Protein composition of mouse brain tissue from an obesity study (1 to 362 of 8342)

Brain tissue was taken from mice in a study of whether PSD-95 and PICK1, scaffolding proteins that anchor AMPA and NMDA glutamate receptors at synapses, influence body weight. Obese mice were given dimeric peptides that block the PDZ domains these scaffolds use to bind receptors. This page combines samples from all conditions to describe what brain tissue contains overall.

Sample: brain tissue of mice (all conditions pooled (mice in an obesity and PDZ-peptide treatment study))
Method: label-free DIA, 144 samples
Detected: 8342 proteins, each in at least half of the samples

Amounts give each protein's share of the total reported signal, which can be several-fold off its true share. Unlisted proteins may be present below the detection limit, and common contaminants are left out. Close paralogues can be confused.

1. Mbp Myelin basic protein [4.9%]
2. Plp1 Myelin proteolipid protein [3.3%]
3. Actb Actin, cytoplasmic 1 [2.5%]
4. Tuba4a Tubulin alpha-4A chain [1.4%]
5. Dpysl2 Dihydropyrimidinase-related protein 2 [1.4%]
6. Atp5f1a ATP synthase F(1) complex subunit alpha, mitochondrial [1.3%]
7. Tubb4b Tubulin beta-4B chain [1.3%]
8. Atp5f1b ATP synthase F(1) complex catalytic subunit beta, mitochondrial [1.1%]
9. Tuba1c Tubulin alpha-1C chain [0.99%]
10. Tuba3a Tubulin alpha-3 chain [0.97%]
11. Atp1a2 Sodium/potassium-transporting ATPase subunit alpha-2 [0.95%]
12. Ywhaz 14-3-3 protein zeta/delta [0.93%]
13. Pkm Pyruvate kinase PKM [0.82%]
14. Gapdh Glyceraldehyde-3-phosphate dehydrogenase [0.81%]
15. Ckb Creatine kinase B-type [0.76%]
16. Atp1a3 Sodium/potassium-transporting ATPase subunit alpha-3 [0.67%]
17. Cnp 2',3'-cyclic-nucleotide 3'-phosphodiesterase [0.65%]
18. Slc25a5 ADP/ATP translocase 2 [0.61%]
19. Calm1/Calm2/Calm3 Calmodulin-1 [0.61%]
20. Slc25a4 ADP/ATP translocase 1 [0.57%]
21. Mdh1 Malate dehydrogenase, cytoplasmic [0.56%]
22. Tubb2a Tubulin beta-2A chain [0.52%]
23. Ppia Peptidyl-prolyl cis-trans isomerase A [0.5%]
24. H4c1 Histone H4 [0.49%]
25. Hspa8 Heat shock cognate 71 kDa protein [0.49%]
26. Eno2 Gamma-enolase [0.48%]
27. Atp1b1 Sodium/potassium-transporting ATPase subunit beta-1 [0.47%]
28. H2bu2 H2B.U histone 2 [0.45%]
29. H2bc9/H2bc4 Histone H2B type 1-H [0.43%]
30. Stxbp1 Syntaxin-binding protein 1 [0.42%]
31. Nefl Neurofilament light polypeptide [0.41%]
32. Aldoa Fructose-bisphosphate aldolase A [0.4%]
33. Sncb Beta-synuclein [0.4%]
34. Tubb5 Tubulin beta-5 chain [0.4%]
35. Stx1b Syntaxin-1B [0.39%]
36. Nefm Neurofilament medium polypeptide [0.39%]
37. Mdh2 Malate dehydrogenase, mitochondrial [0.38%]
38. Hsp90ab1 Heat shock protein HSP 90-beta [0.36%]
39. Ina Alpha-internexin [0.35%]
40. Gnao1 Guanine nucleotide-binding protein G(o) subunit alpha [0.35%]
41. Eef1a1 Elongation factor 1-alpha 1 [0.35%]
42. Eno1 Alpha-enolase [0.34%]
43. Glul Glutamine synthetase [0.33%]
44. Crmp1 Dihydropyrimidinase-related protein 1 [0.32%]
45. Pebp1 Phosphatidylethanolamine-binding protein 1 [0.31%]
46. Idh3a Isocitrate dehydrogenase [NAD] subunit alpha, mitochondrial [0.31%]
47. Dnm1 Dynamin-1 [0.31%]
48. Cfl1 Cofilin-1 [0.31%]
49. Cs Citrate synthase, mitochondrial [0.3%]
50. H1-3 Histone H1.3 [0.29%]
51. Tubb3 Tubulin beta-3 chain [0.29%]
52. Tpi1 Triosephosphate isomerase [0.28%]
53. Basp1 Brain acid soluble protein 1 [0.28%]
54. Gnb2 Guanine nucleotide-binding protein G(I)/G(S)/G(T) subunit beta-2 [0.28%]
55. Hspe1 10 kDa heat shock protein, mitochondrial [0.27%]
56. Nsf Vesicle-fusing ATPase [0.27%]
57. Ckmt1 Creatine kinase U-type, mitochondrial [0.26%]
58. Thy1 Thy-1 membrane glycoprotein [0.26%]
59. Aldoc Fructose-bisphosphate aldolase C [0.25%]
60. Ywhag 14-3-3 protein gamma [0.25%]
61. Pgk1 Phosphoglycerate kinase 1 [0.25%]
62. Rps27a Ubiquitin-ribosomal protein eS31 fusion protein [0.25%]
63. Got2 Aspartate aminotransferase, mitochondrial [0.25%]
64. H2ac4/H2ac6/H2ac7/… Histone H2A type 1-B [0.24%]
65. Prdx5 Peroxiredoxin-5, mitochondrial [0.23%]
66. Ldha L-lactate dehydrogenase A chain [0.23%]
67. Aco2 Aconitate hydratase, mitochondrial [0.23%]
68. Vdac2 Non-selective voltage-gated ion channel VDAC2 [0.23%]
69. Prdx6 Peroxiredoxin-6 [0.22%]
70. Sptan1 Spectrin alpha chain, non-erythrocytic 1 [0.22%]
71. Ca2 Carbonic anhydrase 2 [0.22%]
72. Syn1 Synapsin-1 [0.22%]
73. Ndufa4 Cytochrome c oxidase subunit NDUFA4 [0.21%]
74. Got1 Aspartate aminotransferase, cytoplasmic [0.21%]
75. H3-5/H3-3a Histone H3.3C [0.21%]
76. Ldhb L-lactate dehydrogenase B chain [0.21%]
77. Psap Prosaposin [0.21%]
78. Atp5pd ATP synthase peripheral stalk subunit d, mitochondrial [0.21%]
79. Uchl1 Ubiquitin carboxyl-terminal hydrolase isozyme L1 [0.21%]
80. Ywhae 14-3-3 protein epsilon [0.2%]
81. Vim Vimentin [0.2%]
82. Hnrnpa2b1 Heterogeneous nuclear ribonucleoproteins A2/B1 [0.2%]
83. Gpm6a Neuronal membrane glycoprotein M6-a [0.19%]
84. Ywhab 14-3-3 protein beta/alpha [0.19%]
85. Cox4i1 Cytochrome c oxidase subunit 4 isoform 1, mitochondrial [0.19%]
86. Vdac1 Non-selective voltage-gated ion channel VDAC1 [0.19%]
87. Atp5po ATP synthase peripheral stalk subunit OSCP, mitochondrial [0.17%]
88. Ndrg2 Protein NDRG2 [0.17%]
89. Slc1a2 Excitatory amino acid transporter 2 [0.17%]
90. Cltc Clathrin heavy chain 1 [0.17%]
91. Tubb4a Tubulin beta-4A chain [0.16%]
92. Tppp Tubulin polymerization-promoting protein [0.16%]
93. Gstm7 Glutathione S-transferase Mu 7 [0.16%]
94. Hk1 Hexokinase-1 [0.16%]
95. Mif Macrophage migration inhibitory factor [0.15%]
96. Pdha1 Pyruvate dehydrogenase E1 component subunit alpha, somatic form, mitochondrial [0.15%]
97. Prdx1 Peroxiredoxin-1 [0.15%]
98. Slc25a3 Solute carrier family 25 member 3 [0.15%]
99. Cyc1 Cytochrome c1, heme protein, mitochondrial [0.15%]
100. Atp5f1c ATP synthase subunit gamma [0.15%]
101. Cox5b Cytochrome c oxidase subunit 5B, mitochondrial [0.15%]
102. Cox6b1 Cytochrome c oxidase subunit 6B1 [0.15%]
103. Uqcrc1 Cytochrome b-c1 complex subunit 1, mitochondrial [0.15%]
104. Map1a Microtubule-associated protein 1A [0.15%]
105. Ppp3cb Serine/threonine-protein phosphatase 2B catalytic subunit beta isoform [0.15%]
106. Sucla2 Succinate--CoA ligase [ADP-forming] subunit beta, mitochondrial [0.14%]
107. Nme1 Nucleoside diphosphate kinase A [0.14%]
108. Arf3/Arf1 ADP-ribosylation factor 3 [0.14%]
109. Slc6a11 Sodium- and chloride-dependent GABA transporter 3 [0.14%]
110. Stx1a Syntaxin-1A [0.14%]
111. Mog Myelin-oligodendrocyte glycoprotein [0.14%]
112. Map6 Microtubule-associated protein 6 [0.14%]
113. Syn2 Synapsin-2 [0.14%]
114. Atp6v1b2 V-type proton ATPase subunit B, brain isoform [0.14%]
115. Cntn1 Contactin-1 [0.14%]
116. Cox6c Cytochrome c oxidase subunit 6C [0.14%]
117. Hsp90aa1 Heat shock protein HSP 90-alpha [0.14%]
118. Sod1 Superoxide dismutase [Cu-Zn] [0.14%]
119. Gpi Glucose-6-phosphate isomerase [0.13%]
120. Alb Albumin [0.13%]
121. Atp5pf ATP synthase peripheral stalk subunit F6, mitochondrial [0.13%]
122. Slc1a3 Excitatory amino acid transporter 1 [0.13%]
123. Gm49948 Predicted gene, 49948 [0.13%]
124. Dlat Dihydrolipoyllysine-residue acetyltransferase component of pyruvate dehydrogenase complex, mitochondrial [0.13%]
125. Prdx2 Peroxiredoxin-2 [0.13%]
126. Ube2n Ubiquitin-conjugating enzyme E2 N [0.13%]
127. Hba-a1 Alpha globin 1 [0.13%]
128. Gdi2 Rab GDP dissociation inhibitor beta [0.12%]
129. Camk2a Calcium/calmodulin-dependent protein kinase type II subunit alpha [0.12%]
130. Sh3gl2 Endophilin-A1 [0.12%]
131. Mapt Microtubule-associated protein tau [0.12%]
132. Cox7c Cytochrome c oxidase subunit 7C, mitochondrial [0.12%]
133. Ywhaq 14-3-3 protein theta [0.12%]
134. Sptbn1 Spectrin beta chain, non-erythrocytic 1 [0.12%]
135. Gstm1 Glutathione S-transferase Mu 1 [0.12%]
136. Dlst Dihydrolipoyllysine-residue succinyltransferase component of 2-oxoglutarate dehydrogenase complex, mitochondrial [0.12%]
137. Tmsb10 Thymosin beta-10 [0.12%]
138. Mtco2 Cytochrome c oxidase subunit 2 [0.12%]
139. Tpm1 Tropomyosin alpha-1 chain [0.12%]
140. Slc25a12 Electrogenic aspartate/glutamate antiporter SLC25A12, mitochondrial [0.12%]
141. Cend1 Cell cycle exit and neuronal differentiation protein 1 [0.12%]
142. H1-4 Histone H1.4 [0.11%]
143. Pacsin1 Protein kinase C and casein kinase substrate in neurons protein 1 [0.11%]
144. Syt2 Synaptotagmin [0.11%]
145. Clta Clathrin light chain [0.11%]
146. Ywhah 14-3-3 protein eta [0.11%]
147. Syt1 Synaptotagmin-1 [0.11%]
148. Cox7a2 Cytochrome c oxidase subunit 7A2, mitochondrial [0.11%]
149. Atp5me ATP synthase F(0) complex subunit e, mitochondrial [0.11%]
150. Ncam1 Neural cell adhesion molecule 1 [0.11%]
151. Calb2 Calretinin [0.11%]
152. Hspd1 60 kDa heat shock protein, mitochondrial [0.11%]
153. Nefh Neurofilament heavy polypeptide [0.1%]
154. Atp6v1e1 V-type proton ATPase subunit E 1 [0.1%]
155. Ube2v1 Ubiquitin-conjugating enzyme E2 variant 1 [0.1%]
156. Pdhb Pyruvate dehydrogenase E1 component subunit beta, mitochondrial [0.1%]
157. Mag Myelin-associated glycoprotein [0.1%]
158. Gfap Glial fibrillary acidic protein [0.1%]
159. Sv2a Synaptic vesicle glycoprotein 2A [0.1%]
160. Camk2b calcium/calmodulin-dependent protein kinase [0.099%]
161. Atp5mf ATP synthase F(0) complex subunit f, mitochondrial [0.099%]
162. Atp6v0d1 V-type proton ATPase subunit d 1 [0.099%]
163. Sirpa Tyrosine-protein phosphatase non-receptor type substrate 1 [0.099%]
164. Rac1 Ras-related C3 botulinum toxin substrate 1 [0.099%]
165. Ap2m1 AP-2 complex subunit mu [0.098%]
166. Omg Oligodendrocyte-myelin glycoprotein [0.098%]
167. Ran GTP-binding nuclear protein Ran [0.098%]
168. Uqcrfs1 Cytochrome b-c1 complex subunit Rieske, mitochondrial [0.097%]
169. Stmn1 Stathmin [0.097%]
170. Nptn Neuroplastin [0.096%]
171. Syngr3 Synaptogyrin-3 [0.096%]
172. Atp5f1d ATP synthase F(1) complex subunit delta, mitochondrial [0.095%]
173. Mtatp8 ATP synthase F(0) complex subunit 8 [0.095%]
174. Hpcal4 Hippocalcin-like protein 4 [0.094%]
175. Phb1 Prohibitin 1 [0.094%]
176. Map2 Microtubule-associated protein [0.093%]
177. Fabp5 Fatty acid-binding protein 5 [0.092%]
178. Ppp3ca Protein phosphatase 3 catalytic subunit alpha [0.09%]
179. Atp6v1a V-type proton ATPase catalytic subunit A [0.09%]
180. Ndufs1 NADH-ubiquinone oxidoreductase 75 kDa subunit, mitochondrial [0.089%]
181. Ppp2r1a Serine/threonine-protein phosphatase 2A 65 kDa regulatory subunit A alpha isoform [0.089%]
182. Atp5if1 ATPase inhibitor, mitochondrial [0.089%]
183. Glud1 Glutamate dehydrogenase 1, mitochondrial [0.089%]
184. Ntm Neurotrimin [0.089%]
185. Trap1 Heat shock protein 75 kDa, mitochondrial [0.089%]
186. Rab11b Ras-related protein Rab-11B [0.089%]
187. Ap2b1 AP-2 complex subunit beta [0.088%]
188. Tufm Elongation factor Tu, mitochondrial [0.088%]
189. Gap43 Neuromodulin [0.088%]
190. Stip1 Stress-induced-phosphoprotein 1 [0.087%]
191. Sod2 Superoxide dismutase [Mn], mitochondrial [0.087%]
192. Npepps Puromycin-sensitive aminopeptidase [0.087%]
193. Ap2a1 AP-2 complex subunit alpha-1 [0.086%]
194. Abat 4-aminobutyrate aminotransferase, mitochondrial [0.086%]
195. Gstp1 Glutathione S-transferase P 1 [0.085%]
196. Atp1b2 Sodium/potassium-transporting ATPase subunit beta-2 [0.085%]
197. Septin7 Septin-7 [0.085%]
198. Pcsk1n ProSAAS [0.084%]
199. Anxa5 Annexin A5 [0.083%]
200. Rtn3 Reticulon-3 [0.083%]
201. Napg Gamma-soluble NSF attachment protein [0.083%]
202. Nfasc Neurofascin [0.082%]
203. Qdpr Dihydropteridine reductase [0.081%]
204. Syngr1 Synaptogyrin-1 [0.081%]
205. Lsamp Limbic system-associated membrane protein [0.081%]
206. Septin3 Neuronal-specific septin-3 [0.081%]
207. Pdxk Pyridoxal kinase [0.08%]
208. Snca Alpha-synuclein [0.08%]
209. Cycs Cytochrome c, somatic [0.08%]
210. Bcan Brevican core protein [0.08%]
211. Atp1a1 Sodium/potassium-transporting ATPase subunit alpha-1 [0.079%]
212. Acat1 Acetyl-CoA acetyltransferase, mitochondrial [0.079%]
213. Ogdh 2-oxoglutarate dehydrogenase complex component E1 [0.079%]
214. Map1lc3b Microtubule-associated protein 1 light chain 3 beta [0.079%]
215. Txn Thioredoxin [0.079%]
216. Atp5pb ATP synthase peripheral stalk subunit b, mitochondrial [0.079%]
217. Sirt2 NAD-dependent protein deacetylase sirtuin-2 [0.078%]
218. Vcp Transitional endoplasmic reticulum ATPase [0.078%]
219. Apoe Apolipoprotein E [0.078%]
220. Cox5a Cytochrome c oxidase subunit 5A, mitochondrial [0.077%]
221. Amph Amphiphysin [0.076%]
222. Apoa1 Apolipoprotein A-I [0.076%]
223. Pura Transcriptional activator protein Pur-alpha [0.076%]
224. Ahcyl2 S-adenosylhomocysteine hydrolase-like 2 [0.076%]
225. Sdhb Succinate dehydrogenase [ubiquinone] iron-sulfur subunit, mitochondrial [0.075%]
226. Tpm3 Tropomyosin 3, gamma [0.075%]
227. Gatd3 Glutamine amidotransferase-like class 1 domain-containing protein 3, mitochondrial [0.074%]
228. Hpca Neuron-specific calcium-binding protein hippocalcin [0.074%]
229. Ddah1 N(G),N(G)-dimethylarginine dimethylaminohydrolase 1 [0.074%]
230. Cotl1 Coactosin-like protein [0.074%]
231. Pdia3 Protein disulfide-isomerase A3 [0.074%]
232. Pygm Glycogen phosphorylase, muscle form [0.073%]
233. Ptprz1 Receptor-type tyrosine-protein phosphatase zeta [0.073%]
234. Hspa9 Stress-70 protein, mitochondrial [0.072%]
235. Calr Calreticulin [0.072%]
236. Vsnl1 Visinin-like protein 1 [0.07%]
237. Nipsnap1 Protein NipSnap homolog 1 [0.069%]
238. Vdac3 Non-selective voltage-gated ion channel VDAC3 [0.069%]
239. Ndufa10 NADH dehydrogenase [ubiquinone] 1 alpha subcomplex subunit 10, mitochondrial [0.068%]
240. Ndufb10 NADH dehydrogenase [ubiquinone] 1 beta subcomplex subunit 10 [0.068%]
241. Gnb1 Guanine nucleotide-binding protein G(I)/G(S)/G(T) subunit beta-1 [0.067%]
242. Acot13 Acyl-coenzyme A thioesterase 13 [0.067%]
243. Usp5 Ubiquitin carboxyl-terminal hydrolase [0.067%]
244. Eef1a2 Elongation factor 1-alpha 2 [0.067%]
245. Uba1 Ubiquitin-like modifier-activating enzyme 1 [0.067%]
246. Trnt1 CCA tRNA nucleotidyltransferase 1, mitochondrial [0.067%]
247. Marcks Myristoylated alanine-rich C-kinase substrate [0.066%]
248. Wdr1 WD repeat-containing protein 1 [0.065%]
249. Pfkm ATP-dependent 6-phosphofructokinase, muscle type [0.065%]
250. Cldn11 Claudin-11 [0.064%]
251. Slc3a2 Amino acid transporter heavy chain SLC3A2 [0.064%]
252. Fh Fumarate hydratase, mitochondrial [0.064%]
253. Csrp1 Cysteine and glycine-rich protein 1 [0.064%]
254. Prdx3 Thioredoxin-dependent peroxide reductase, mitochondrial [0.063%]
255. Pgam1 Phosphoglycerate mutase 1 [0.063%]
256. Rab7a Ras-related protein Rab-7a [0.063%]
257. Sdha Succinate dehydrogenase [ubiquinone] flavoprotein subunit, mitochondrial [0.061%]
258. Ak1 Adenylate kinase isoenzyme 1 [0.06%]
259. Cltb Clathrin light chain B [0.06%]
260. Anxa6 Annexin A6 [0.059%]
261. Rap1gds1 Rap1 GTPase-GDP dissociation stimulator 1 [0.059%]
262. Sfxn3 Sideroflexin-3 [0.058%]
263. Hnrnpk Heterogeneous nuclear ribonucleoprotein K [0.058%]
264. Ppp3r1 Calcineurin subunit B type 1 [0.058%]
265. Phgdh D-3-phosphoglycerate dehydrogenase [0.058%]
266. Uqcrq Cytochrome b-c1 complex subunit 8 [0.058%]
267. Tagln3 Transgelin-3 [0.058%]
268. Slc25a22 Mitochondrial glutamate carrier 1 [0.057%]
269. Idh3b Isocitrate dehydrogenase [NAD] subunit, mitochondrial [0.057%]
270. Mapre3 Microtubule-associated protein RP/EB family member 3 [0.057%]
271. Snap91 Clathrin coat assembly protein AP180 [0.056%]
272. Ndufb5 NADH dehydrogenase [ubiquinone] 1 beta subcomplex subunit 5, mitochondrial [0.055%]
273. Pfn1 Profilin-1 [0.055%]
274. Mobp Myelin-associated oligodendrocyte basic protein [0.055%]
275. Igsf8 Immunoglobulin superfamily member 8 [0.055%]
276. Impa1 Inositol-1-monophosphatase [0.054%]
277. Scrn1 Secernin-1 [0.054%]
278. Pdxp Chronophin [0.054%]
279. Dpysl3 Dihydropyrimidinase-like 3 [0.053%]
280. Palm Paralemmin-1 [0.053%]
281. Efhd2 EF hand domain containing 2 [0.053%]
282. Cadm2 Cell adhesion molecule 2 [0.053%]
283. Hprt1 Hypoxanthine-guanine phosphoribosyltransferase [0.053%]
284. Mapk1 Mitogen-activated protein kinase 1 [0.052%]
285. Rida 2-iminobutanoate/2-iminopropanoate deaminase [0.052%]
286. Atp6v1c1 V-type proton ATPase subunit C 1 [0.052%]
287. Cadps Calcium-dependent secretion activator 1 [0.052%]
288. Septin8 Septin 8 [0.051%]
289. Rab5c Ras-related protein Rab-5C [0.051%]
290. Atp5f1e ATP synthase F(1) complex subunit epsilon, mitochondrial [0.051%]
291. Calb1 Calbindin [0.051%]
292. Ptpa Serine/threonine-protein phosphatase 2A activator [0.05%]
293. Arhgdia Rho GDP-dissociation inhibitor 1 [0.05%]
294. Tnr Tenascin-R [0.05%]
295. Dld Dihydrolipoyl dehydrogenase, mitochondrial [0.05%]
296. Pdhx Pyruvate dehydrogenase protein X component, mitochondrial [0.05%]
297. Ap1b1 AP-1 complex subunit beta-1 [0.05%]
298. Ndufv2 NADH dehydrogenase [ubiquinone] flavoprotein 2, mitochondrial [0.049%]
299. Uqcrc2 Cytochrome b-c1 complex subunit 2, mitochondrial [0.049%]
300. Ctsd Cathepsin D [0.049%]
301. Bin1 Myc box-dependent-interacting protein 1 [0.049%]
302. Epb41l3 Band 4.1-like protein 3 [0.049%]
303. Cadps2 Calcium-dependent secretion activator 2 [0.049%]
304. Atp6v0a1 V-type proton ATPase 116 kDa subunit a 1 [0.048%]
305. Etfb Electron transfer flavoprotein subunit beta [0.048%]
306. Pafah1b2 Platelet-activating factor acetylhydrolase IB subunit alpha2 [0.047%]
307. Immt MICOS complex subunit Mic60 [0.047%]
308. Cct8 T-complex protein 1 subunit theta [0.047%]
309. Hadhb Trifunctional enzyme subunit beta, mitochondrial [0.047%]
310. Atp6v1f V-type proton ATPase subunit F [0.047%]
311. Suclg1 Succinate--CoA ligase [ADP/GDP-forming] subunit alpha, mitochondrial [0.047%]
312. Arpc4 Actin-related protein 2/3 complex subunit 4 [0.047%]
313. Psat1 Phosphoserine aminotransferase [0.047%]
314. Aldh6a1 Methylmalonate-semialdehyde/malonate-semialdehyde dehydrogenase [acylating], mitochondrial [0.046%]
315. Phb2 Prohibitin-2 [0.046%]
316. Eif4a2 Eukaryotic initiation factor 4A-II [0.046%]
317. Napb Beta-soluble NSF attachment protein [0.046%]
318. Pgam2 Phosphoglycerate mutase 2 [0.046%]
319. Cct3 T-complex protein 1 subunit gamma [0.046%]
320. Ndufs2 NADH dehydrogenase [ubiquinone] iron-sulfur protein 2, mitochondrial [0.046%]
321. Mapk3 Mitogen-activated protein kinase 3 [0.046%]
322. Lasp1 LIM and SH3 domain protein 1 [0.046%]
323. Gnaq Guanine nucleotide-binding protein G(q) subunit alpha [0.046%]
324. Hsp90b1 Endoplasmin [0.046%]
325. Hnrnpu Heterogeneous nuclear ribonucleoprotein U [0.045%]
326. Rap1a Ras-related protein Rap-1A [0.045%]
327. Actr1a Alpha-centractin [0.045%]
328. Cct6a T-complex protein 1 subunit zeta [0.045%]
329. Prrt2 Proline-rich transmembrane protein 2 [0.045%]
330. Tkt Transketolase [0.045%]
331. Pygb Glycogen phosphorylase, brain form [0.045%]
332. Reep5 Receptor expression-enhancing protein [0.045%]
333. Capza2 F-actin-capping protein subunit alpha-2 [0.045%]
334. Ndufs3 NADH dehydrogenase [ubiquinone] iron-sulfur protein 3, mitochondrial [0.044%]
335. Septin11 Septin-11 [0.044%]
336. Cd9 CD9 antigen [0.044%]
337. Aldh5a1 Succinate-semialdehyde dehydrogenase, mitochondrial [0.044%]
338. Eno3 Beta-enolase [0.044%]
339. Rab14 Ras-related protein Rab-14 [0.044%]
340. Aldh2 Aldehyde dehydrogenase, mitochondrial [0.044%]
341. Dnajc5 DnaJ homolog subfamily C member 5 [0.044%]
342. Cbr1 Carbonyl reductase [NADPH] 1 [0.044%]
343. Pea15 Astrocytic phosphoprotein PEA-15 [0.044%]
344. Ncdn Neurochondrin [0.043%]
345. Ptms Parathymosin [0.043%]
346. Gda Guanine deaminase [0.043%]
347. Map2k1 Dual specificity mitogen-activated protein kinase kinase 1 [0.043%]
348. Glo1 Lactoylglutathione lyase [0.043%]
349. Tppp3 Tubulin polymerization-promoting protein family member 3 [0.042%]
350. Ak3 GTP:AMP phosphotransferase AK3, mitochondrial [0.042%]
351. Gltp Glycolipid transfer protein [0.042%]
352. Rab6a Ras-related protein Rab-6A [0.042%]
353. Park7 Parkinson disease protein 7 homolog [0.042%]
354. Gng12 Guanine nucleotide-binding protein G(I)/G(S)/G(O) subunit gamma-12 [0.042%]
355. Canx Calnexin [0.042%]
356. Myl6 Myosin light polypeptide 6 [0.042%]
357. Cdc42 Cell division control protein 42 homolog [0.042%]
358. Dnm1l Dynamin-1-like protein [0.042%]
359. Oxct1 Succinyl-CoA:3-ketoacid coenzyme A transferase 1, mitochondrial [0.042%]
360. Ndufs4 NADH dehydrogenase [ubiquinone] iron-sulfur protein 4, mitochondrial [0.042%]
361. Asrgl1 Isoaspartyl peptidase/L-asparaginase [0.041%]
362. Septin5 Septin-5 [0.041%]

Myelin basic protein and proteolipid protein lead the list, alongside abundant tubulins, neurofilament subunits, the neuronal Na+/K+-ATPase alpha-3 subunit and synaptic vesicle machinery such as syntaxin-binding protein 1 and syntaxin-1B, consistent with white matter and neurons. Mitochondrial ATP synthase subunits and glycolytic enzymes reflect the brain's high energy demand.